Mus musculus Klhl31 (Kelch-like protein 31) [Q8BWA5]

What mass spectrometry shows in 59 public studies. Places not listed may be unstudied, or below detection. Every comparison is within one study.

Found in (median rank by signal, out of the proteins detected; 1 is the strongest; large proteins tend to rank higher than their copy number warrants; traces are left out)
* quadriceps muscle: no. 550 of 3100 (3 studies, 540 to 820)
* rectus femoris muscle: no. 570 of 2700 (1 study)
* diaphragm: no. 920 of 6100 (1 study)
* skeletal muscle: no. 790 of 3500 (12 studies, middle half 700 to 910)
* muscle: no. 810 of 3500 (3 studies, 510 to 1700)
* triceps brachii muscle: no. 640 of 2000 (1 study)
* gastrocnemius muscle: no. 850 of 3100 (6 studies, 400 to 1100)
* extensor digitorum longus muscle: no. 1100 of 3400 (2 studies, 970 to 1300)
* soleus muscle: no. 1500 of 4500 (6 studies, 820 to 1900)
* cardiac outflow tract: no. 1900 of 6200 (1 study)
* tibialis anterior muscle: no. 1100 of 2000 (3 studies, 510 to 1100)
* flexor digitorum brevis muscle: no. 1000 of 1700 (1 study)
* C2C12 myotubes: no. 2000 of 5300 (2 studies, 1800 to 2200)
* left atrium: no. 2400 of 5500 (1 study)
* heart left ventricle: no. 2400 of 5100 (1 study)
* right atrium: no. 2600 of 5500 (1 study)
* left ventricle: no. 2600 of 4900 (3 studies, 2300 to 2600)
* right ventricle: no. 2600 of 5000 (2 studies, 2600 to 2700)
* heart: no. 2600 of 4900 (12 studies, middle half 1900 to 3000)
* muscle stem cells: no. 3200 of 6900 (1 study)
* ovary: no. 3400 of 7900 (1 study)
* cardiomyocytes: no. 3000 of 5800 (2 studies, 2400 to 3600)

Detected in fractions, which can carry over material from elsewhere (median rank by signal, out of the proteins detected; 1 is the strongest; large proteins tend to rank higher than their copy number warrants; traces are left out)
* gastrocnemius muscle, soluble fraction: no. 670 of 4300 (1 study)
* skeletal muscle, soluble fraction: no. 700 of 3100 (1 study)
* heart left ventricle, soluble fraction: no. 1600 of 5500 (1 study)

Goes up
* transverse aortic constriction (7 days) vs sham surgery (7 days) — heart tissue of adult mice — 1.6x (n=4)
* Alpk3 W1538X mutant (control AAV9) vs wild type — hearts of adult C57BL/6J mice — 1.5x (n=5)
* high-fat diet vs normal chow diet — liver of mice — 2.2x (n=8)
* ERK inhibitor (24 h) vs DMSO — primary myoblasts isolated from mouse gastrocnemius muscle and expanded in culture — 56x (n=3)

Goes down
* sorafenib vs DMSO — C2C12 mouse myotubes — quantified only in DMSO control (n=3)
* COX10 knockout vs wild type — gastrocnemius muscle of adult male mice — 2.2x (n=3)
* p300/CBP double knockout (day 3) vs wild type — tibialis anterior skeletal muscle of adult mice — 1.5x (n=3)
* p300/CBP double knockout (day 5) vs wild type — tibialis anterior skeletal muscle of adult mice — 2.7x (n=3)
* C26 cancer cachexia vs saline-injected control — myofibrillar fraction of gastrocnemius muscle of male CD2F1 mice — 1.5x (n=6)

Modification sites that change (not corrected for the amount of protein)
* K12 ubiquitylation (GlyGly on lysine) (Q8BWA5): MuRF1 overexpression vs empty vector control — tibialis anterior muscle of adult C57BL/6 mice electroporated with plasmid — quantified only in MuRF1 overexpression (n=4)